== Neurospora crassa atp-1 ATP synthase subunit alpha, mitochondrial ==

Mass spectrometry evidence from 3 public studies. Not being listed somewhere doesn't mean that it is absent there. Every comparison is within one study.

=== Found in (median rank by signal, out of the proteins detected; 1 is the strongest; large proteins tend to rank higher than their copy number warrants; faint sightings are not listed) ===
  cultured cells  no. 11 of 3200 (2 studies, 8 to 14)
  conidia  no. 16 of 3600 (1 study)
  mycelium  no. 24 of 3600 (1 study)